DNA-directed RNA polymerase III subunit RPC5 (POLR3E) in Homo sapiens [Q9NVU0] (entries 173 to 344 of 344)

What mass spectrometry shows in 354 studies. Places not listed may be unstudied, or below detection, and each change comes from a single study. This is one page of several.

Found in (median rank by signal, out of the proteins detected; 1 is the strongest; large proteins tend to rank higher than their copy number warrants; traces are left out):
A549 cells; #4100 of 6900 (13 studies, middle half 3400 to 4300)
pluripotent stem cells; #3700 of 5600 (1 study)
SW1990 cells; #4200 of 7000 (1 study)
Ewing sarcoma cells; #4300 of 7300 (1 study)
SW1463 cells; #4600 of 8600 (1 study)
NCI-H1975 cells; #4500 of 7900 (1 study)
HFFF-TERT fibroblasts (Homo sapiens with human cytomegalovirus); #4300 of 7300 (1 study)
T-REx-293 cells; #4700 of 8900 (1 study)
kidney tubular epithelial cells; #4800 of 9200 (1 study)
synovial membrane; #4200 of 7000 (1 study)
ME-1 cells; #3800 of 5800 (1 study)
ARPE-19 cells; #4600 of 8300 (1 study)
OCI-AML5 cells; #3900 of 5900 (1 study)
fibroblasts; #4400 of 7300 (3 studies, 3700 to 5000)
iPSC-derived midbrain progenitor cells; #4200 of 6700 (1 study)
Ishikawa cells; #4300 of 6800 (1 study)
blood outgrowth endothelial cells; #4700 of 8300 (1 study)
HT-29 cells; #4900 of 9100 (3 studies, 3800 to 5200)
VCaP cells; #4400 of 7100 (1 study)
cultured adipocytes; #4000 of 6000 (1 study)
neural progenitor cells; #4500 of 7500 (2 studies, 4400 to 4600)
Huh7 cells (Homo sapiens with MERS coronavirus); #4300 of 6900 (1 study)
medulloblastoma tumor; #4800 of 8300 (1 study)
Huh7 cells (Homo sapiens with SARS coronavirus); #4200 of 6500 (1 study)
Mono-Mac-6 cells; #4100 of 6000 (1 study)
A549 cells (Homo sapiens with Influenza A virus); #5000 of 8800 (2 studies, 4500 to 5400)
Huh7 cells; #4500 of 7400 (6 studies, 3900 to 5800)
HMC3 cells; #4800 of 8200 (1 study)
colon organoids; #4600 of 7500 (1 study)
embryoid bodies; #4500 of 7200 (1 study)
NB4 cells; #4100 of 6000 (1 study)
BT-20 cells; #4800 of 8100 (1 study)
medulloblastoma; #4700 of 7700 (2 studies)
iPSC-derived endothelial cells; #4400 of 6700 (1 study)
AsPC-1 cells; #4400 of 6700 (1 study)
lung; #5300 of 9800 (2 studies, 4700 to 5900)
iPSC-derived cardiac cells; #4500 of 6800 (1 study)
mobilized peripheral blood CD34+ cells; #5000 of 8300 (1 study)
midbrain organoids; #4300 of 6300 (1 study)
leukemic stem/progenitor cells; #4800 of 7800 (1 study)
osteoblasts; #4600 of 7100 (1 study)
prostate cancer organoids; #4600 of 7100 (1 study)
colorectal tumor; #5500 of 10000 (1 study)
induced neurons; #4800 of 7600 (3 studies, 3000 to 5100)
iPSC-derived dopaminergic neurons; #5200 of 8800 (1 study)
umbilical vein endothelial cells; #4500 of 6500 (1 study)
hTERT RPE-1 cells; #4900 of 7800 (2 studies, 4200 to 5700)
BLM cells; #4900 of 7700 (1 study)
A549-hACE2 cells (Homo sapiens with Severe acute respiratory syndrome coronavirus 2); #4600 of 6700 (1 study)
HMy2.C1R cells; #5000 of 7700 (1 study)
SK-MEL-2 cells; #4600 of 6600 (1 study)
BE(2)-C cells; #4900 of 7400 (1 study)
A-498 cells; #4900 of 7400 (1 study)
cultured cancer cells; #5200 of 8300 (1 study)
PANC-1 cells; #5100 of 7800 (3 studies, 4000 to 5200)
A549-hACE2 cells; #4700 of 6700 (1 study)
OV81.2 cells; #4900 of 7200 (1 study)
valve interstitial cells; #5000 of 7600 (1 study)
BT-549 cells; #5000 of 7500 (1 study)
LPS141 cells; #5200 of 8200 (1 study)
head and neck squamous cell carcinoma tumor; #5500 of 9200 (1 study)
MIA PaCa-2 cells; #5400 of 8600 (1 study)
SU.86.86 cells; #5200 of 7900 (1 study)
KYSE-270 cells; #5400 of 8300 (1 study)
TT cells; #5400 of 8100 (1 study)

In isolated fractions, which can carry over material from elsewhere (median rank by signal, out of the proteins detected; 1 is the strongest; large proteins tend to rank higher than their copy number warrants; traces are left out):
K562 cells, NP-40-soluble fraction; #1600 of 5400 (1 study)
IMR-90 cells, insoluble fraction; #2100 of 7300 (1 study)

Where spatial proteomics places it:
nucleus; NCI-H1975 cells, NCI-H2009 cells, NCI-H727 cells, liver, SGBS adipocytes
proteasome (UniProt gives nucleus); CFBE41o- cells, A549 cells

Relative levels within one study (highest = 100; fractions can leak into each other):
RKO cells 100, induced pluripotent stem cells 74, HT-29 cells 46
UT-7 cells 100, SET-2 cells 82, PL-21 cells 80, HL-60 cells 72, down to THP-1 cells 21
A375 cells 100, RPMI-7951 cells 41, G-361 cells 30, SK-MEL-3 cells 29, down to SH-4 cells 26
HEK293T cells 100, Jurkat cells 56, CAL-33 cells 53, SK-N-AS cells 49
HEK293T cells 100, HCT116 cells 64, U2OS cells 43, RPE1 cells 31
K562 cells 100, SK-MEL-147 cells 59, SK-MEL-2 cells 56, NCI-H2030 cells 52, down to LPS141 cells 31
MOLM-16 cells 100, K562 cells 85, NOMO-1 cells 38

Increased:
human 22Rv1 prostate cancer cells vs human RWPE-1 benign prostate epithelial cells; 22Rv1 prostate cancer cells vs benign RWPE-1 cells, both in MEM: 1.5x (n=3)
primary B cells isolated from human peripheral blood and cultured; EBV infection (2 days) vs uninfected: 1.6x (n=3)
primary B cells isolated from human peripheral blood and cultured; EBV infection (4 days) vs uninfected: 1.3x (n=3)
surgically resected breast tissue from patients with triple-negative breast cancer; triple-negative breast tumor vs matched adjacent non-tumor tissue: 1.9x (n=9)
FACS-sorted erythroid cells from in vitro differentiation of human CD34+ hematopoietic stem and progenitor cells; late basophilic stage vs proerythroblast/early basophilic stage: 2.9x (n=4)
FACS-sorted erythroid cells from in vitro differentiation of human CD34+ hematopoietic stem and progenitor cells; polychromatophilic stage vs late basophilic stage: 3.3x (n=4)
FACS-sorted erythroid cells from in vitro differentiation of human CD34+ hematopoietic stem and progenitor cells; orthochromatic stage vs polychromatophilic stage: 2.4x (n=4)
human induced pluripotent stem cells 201B7 vs human dermal fibroblasts HDF1388 in culture; iPSC 201B7 vs parental dermal fibroblasts: 9.7x (n=3)
immortalized human KM155C25 skeletal muscle satellite cells; differentiation day 3 (72 h) vs proliferating myoblasts (day -1): 1.4x (n=3)
immortalized human KM155C25 skeletal muscle satellite cells; differentiation day 4 (96 h) vs proliferating myoblasts (day -1): 1.3x (n=3)
in vitro differentiated human SGBS adipocytes; rosiglitazone vs DMSO (8 days): 1.5x (n=3)
human WERI-RB1 retinoblastoma cells; etoposide-resistant WERI-ETOR vs parental WERI-RB1: 2.3x (n=5)

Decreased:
human A673 Ewing sarcoma cells with doxycycline-inducible EWSR1-FLI1 shRNA; doxycycline-induced EWSR1-FLI1 knockdown vs untreated: 1.6x (n=3)
human AC16 cardiomyocyte cell line cells; shRPL3 with RPL3L expression vs parental RPL3-expressing cells, both with doxycycline for 8 days: 1.5x (n=3)
human CHLA-10 Ewing sarcoma cells with doxycycline-inducible EWSR1-FLI1 shRNA; doxycycline-induced EWSR1-FLI1 knockdown vs untreated: 1.6x (n=3)
differentiated epithelial cells of human colon organoids grown in vitro vs stem cells of human colon organoids grown in vitro; differentiated cells vs stem cells: 1.5x (n=3)
10-week cortical organoids differentiated from human induced pluripotent stem cells vs human induced pluripotent stem cells (UCLiOO017-A-1 line); cortical organoids (IDMA medium) vs undifferentiated iPSCs: 7.5x (n=3)
embryoid bodies differentiated from human HS980 embryonic stem cells vs human HS980 embryonic stem cells; embryoid body differentiation vs undifferentiated stem cells: 1.3x (n=3)
patient-derived GNS166 glioma stem cells cultured as adherent neural stem cell cultures; 5 µM FRB44 vs untreated: 1.5x (n=4)
patient-derived GNS166 glioma stem cells cultured as adherent neural stem cell cultures; 5 µM FRB56 vs untreated: 1.7x (n=4)
human GSC456 glioblastoma stem cells; YRDC knockdown vs control knockdown, both in high threonine medium: 1.4x (n=4)
human HCC827 lung adenocarcinoma cells; gefitinib-resistant HCC827/GR vs parental HCC827: 2.2x (n=3)
human HEK293 cells; COX6B1 knockout vs wild type: 1.9x (n=3)
human HEK293T cells; chronic heat stress 39 °C for 4 days vs 37 °C, wild type: 1.6x (n=3)
human HEK293T cells; chronic heat stress 39 °C for 4 days vs 37 °C, Hsp90α knockout: 1.7x (n=3)
human HEK293T cells; chronic heat stress 39 °C for 4 days vs 37 °C, Hsp90β knockout: 1.6x (n=3)
human HMC3 microglial cells; Torin2 (24 h) vs DMSO: 1.6x (n=3)
induced hepatocytes differentiated from human iPSCs in culture vs human induced pluripotent stem cells; induced hepatocytes vs iPSCs, both control: 1.6x (n=5)
human hiPSC-derived Ngn2-induced neurons vs human hiPSCs; Ngn2-induced neurons (18 days) vs hiPSCs: 2.7x (n=2)
H9 human embryonic stem cells differentiating into induced neurons by NGN2 induction; day 1 vs day 0 of neuronal differentiation: 1.3x (n=2)
H9 human embryonic stem cells differentiating into induced neurons by NGN2 induction; day 2 vs day 0 of neuronal differentiation: 1.7x (n=2)
H9 human embryonic stem cells differentiating into induced neurons by NGN2 induction; day 4 vs day 0 of neuronal differentiation: 1.6x (n=2)
H9 human embryonic stem cells differentiating into induced neurons by NGN2 induction; day 6 vs day 0 of neuronal differentiation: 1.6x (n=2); this study has 3 more such comparisons
human iPSC-derived cells carrying doxycycline-inducible NGN2, cultured feeder-free; day 7 of neuronal induction vs undifferentiated iPSCs: 1.9x (n=3)
human iPSC-derived cells carrying doxycycline-inducible NGN2, cultured feeder-free; day 14 of neuronal induction vs undifferentiated iPSCs: 2x (n=3)
human induced pluripotent stem cells differentiated into keratinocytes in culture; day 17 of differentiation vs day 0: 1.6x (n=5)
human KOLF2.1J iPSCs differentiated into neurons in culture; day 7 of neuronal differentiation vs undifferentiated iPSCs: 1.9x (n=5)
human KOLF2.1J iPSCs differentiated into neurons in culture; day 10 of neuronal differentiation vs undifferentiated iPSCs: 2.4x (n=5)
human KOLF2.1J iPSCs differentiated into neurons in culture; day 14 of neuronal differentiation vs undifferentiated iPSCs: 2.6x (n=5)
human KOLF2.1J iPSCs differentiated into neurons in culture; day 21 of neuronal differentiation vs undifferentiated iPSCs: 3.1x (n=5)
human KOLF2.1J iPSCs differentiated into neurons in culture; day 28 of neuronal differentiation vs undifferentiated iPSCs: 3.7x (n=5)
human NGN3-inducible iPSC-derived neurons (NGN3m line) differentiated in culture; day 5 vs day 0 of doxycycline-induced NGN3 differentiation: 1.7x (n=3)
human NGN3-inducible iPSC-derived neurons (NGN3m line) differentiated in culture; day 5 vs day 3 of doxycycline-induced NGN3 differentiation: 2.3x (n=3)
human Ff-I01 iPSCs differentiated into hepatocyte-like cells in 2D culture; day 4 of differentiation vs day 0 iPSCs: 1.8x (n=2)
human Ff-I01 iPSCs differentiated into hepatocyte-like cells in 2D culture; day 11 of differentiation vs day 0 iPSCs: 1.4x (n=3)
human Ff-I01 iPSCs differentiated into hepatocyte-like cells in 2D culture; day 13 of differentiation vs day 0 iPSCs: 1.9x (n=3)
human Ff-I01 iPSCs differentiated into hepatocyte-like cells in 2D culture; day 17 of differentiation vs day 0 iPSCs: 4.2x (n=2)
human Ff-I01 iPSCs differentiated into hepatocyte-like cells in 2D culture; day 21 of differentiation vs day 0 iPSCs: 3.1x (n=3)
human jejunal enteroids derived from adult stem cells; apical-out suspension culture vs Matrigel culture, both in differentiation medium for 6 days: quantified only in Matrigel enteroids (n=4)
human LUHMES cells differentiated towards neurons in culture; day 15 of differentiation vs day 0, wild type: 3.6x (n=3)
human MCF7 breast cancer cells; long-term estrogen-deprived (LTED) vs parental, both serum-starved and unstimulated: 1.7x (n=3)
human MCF7 breast cancer cells; long-term estrogen-deprived (LTED) cells in their own estrogen-free medium vs parental cells in normal medium: 1.7x (n=3)
human MCF7 breast cancer cells; long-term estrogen deprivation vs parental regular medium: 1.7x (n=3)
human MDA-MB-231 breast cancer cells; palbociclib (7 days) vs DMSO, in serum-containing medium: 1.5x (n=2)
human PANC-1 pancreatic cancer cells; RMC-7977 (168 h) vs DMSO: 2.2x (n=3)
human RD-ES Ewing sarcoma cells with doxycycline-inducible EWSR1-FLI1 shRNA; doxycycline-induced EWSR1-FLI1 knockdown vs untreated: 1.9x (n=3)
human ReNcell neural stem cells differentiated into neurons; day 3 vs day 0 of neuronal induction, 2D culture: 1.7x (n=2)
human ReNcell neural stem cells differentiated into neurons; day 8 vs day 0 of neuronal induction, 2D culture: 2.1x (n=2)
human ReNcell neural stem cells differentiated into neurons; day 18 vs day 0 of neuronal induction, 2D culture: 1.9x (n=2)
human ReNcell neural stem cells differentiated into neurons; day 3 vs day 0 of neuronal induction, 3D culture: 1.6x (n=2)
human ReNcell neural stem cells differentiated into neurons; day 18 vs day 0 of neuronal induction, 3D culture: 1.4x (n=2)
primary human retinal endothelial cells; miR-143 mimic vs scrambled control miRNA: 1.6x (n=4)
PMA-differentiated human THP-1 macrophages vs human THP-1 cells; PMA-differentiated M0 macrophages vs undifferentiated THP-1 monocytes: 1.8x (n=3)
chromatin fraction of human U2OS cells; H2O2 (20 min) vs untreated: 1.8x (n=4)
chromatin fraction of human U2OS cells; H2O2 (60 min) vs untreated: 2.4x (n=4)
human WI-38 fibroblast cells; aging vs control: 1.6x

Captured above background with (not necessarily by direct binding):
streptavidin pull-downs of biotinylated proteins from human cells with doxycycline-inducible TurboID fusions; RAF1 catalytic domain-TurboID vs GFP-TurboID, both amino acid starved for 30 min: 2.2x (n=3)
streptavidin pull-downs of BioID-labelled proteins from human Flp-In T-REx 293 cells; UXT BioID vs EGFP BioID, with FBS: 5.2x (n=3)
streptavidin pull-downs of BioID-labelled proteins from human Flp-In T-REx 293 cells; UXT BioID vs EGFP BioID, starvation: 3x (n=3)
anti-IGF2BP3 or control IgG immunoprecipitates from human HCT116 cells; anti-IGF2BP3 pull-down vs control IgG, DMSO vehicle: 28x (n=3)
anti-IGF2BP3 or control IgG immunoprecipitates from human HCT116 cells; anti-IGF2BP3 pull-down with RNase wash vs control IgG, DMSO vehicle: 30x (n=3)
anti-FLAG pull-downs from human HEK293 cells transfected with FLAG-tagged constructs; FLAG-POLR3B wild type pull-down vs empty FLAG vector, both with riluzole: quantified only in WT riluzole (n=3)
anti-FLAG pull-downs from human HEK293 cells transfected with FLAG-tagged constructs; FLAG-POLR3B R103H pull-down vs empty FLAG vector, both with riluzole: quantified only in R103H riluzole (n=3)
anti-FLAG pull-downs from human HEK293 cells transfected with FLAG-tagged constructs; FLAG-POLR3B wild type pull-down vs empty FLAG vector, 11 h: quantified only in WT 11 h (n=3)
anti-FLAG pull-downs from human HEK293 cells transfected with FLAG-tagged constructs; FLAG-POLR3B R103H pull-down vs empty FLAG vector, 11 h: quantified only in R103H 11 h (n=3)
GlcNAz click-chemistry pull-downs from human HEK293T cells; GlcNAz labeling vs no GlcNAz: 12x (n=3)
streptavidin-bead pull-downs from human HEK293T cell lysate; nucleosome pull-down vs empty beads: 110x (n=3)
streptavidin-bead pull-downs from human HEK293T cell lysate; chromatosome (unmodified H1.2) pull-down vs empty beads: 72x (n=3)
lysates of interferon-treated, differentiated HBV-replicating HepG2H1.3 cells, pulled down with streptavidin beads; double-stranded DNA oligomer 033 pull-down vs beads only: 54x (n=4)
RIME pull-downs from human OCI-Ly7 lymphoma cells; anti-BCOR pull-down vs rabbit IgG, DMSO-treated cells: quantified only in BCOR DMSO (n=4)
nucleic acid affinity pull-downs from lysates of human THP-1 cells; double-stranded ISD vs single-stranded ISD DNA: 7.1x (n=3)
immunoprecipitates from human U2OS cells; anti-SUMO2/3 IP vs control IgG IP, in wild-type cells: quantified only in WT SUMO2/3 IP (n=3)
immunoprecipitates from human U2OS cells; anti-SUMO2/3 IP vs control IgG IP, in SENP3 knockout cells: quantified only in KO SUMO2/3 IP (n=3)

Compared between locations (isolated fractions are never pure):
Homo sapiens; foreskin fibroblasts vs H9 embryonic stem cells: 1.6x lower (n=3)
Homo sapiens; foreskin fibroblasts vs HS980 embryonic stem cells: 1.6x lower (n=3)
Homo sapiens HEK293F cells; nuclear fraction vs cytoplasmic fraction: 2.4x higher (n=4)
human HEK293T cells expressing cleavable epitope-tagged SEC61b; microsomes vs cell lysate: 1.4x lower (n=3)
Homo sapiens; HepG2 cells vs PH5CH hepatocytes: 3x higher (n=3)
human neural stem cells; nucleus vs whole cell input: 1.7x higher (n=4)
Homo sapiens; RKO cells vs iPSCs: 1.3x higher (n=3)

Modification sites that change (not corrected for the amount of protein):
S161 phosphorylation (Q9NVU0): human RPE-1 retinal pigment epithelial cells; kinase-dead DYRK1A(K188R)-SFB vs wild-type DYRK1A-SFB overexpression: 1.4x lower (n=4)
S162 phosphorylation (Q9NVU0): human RPE-1 retinal pigment epithelial cells; DYRK1A(WT)-SFB overexpression vs parental: 1.3x higher (n=4)
S162 phosphorylation (Q9NVU0): human RPE-1 retinal pigment epithelial cells; kinase-dead DYRK1A(K188R)-SFB vs wild-type DYRK1A-SFB overexpression: 1.4x lower (n=4)
S503 phosphorylation (Q9NVU0): human HMEC-1 microvascular endothelial cells; calcium ionophore-derived EVs (30 min) vs PBS: 1.6x lower (n=3)
S503 phosphorylation (Q9NVU0): differentiated human SGBS adipocytes at day 12; 2 µM rosiglitazone vs solvent control: 4.3x higher (n=4)
Y30 phosphorylation (Q9NVU0): human HaCaT cells; 10% serum (10 min) vs untreated: 16x lower (n=4)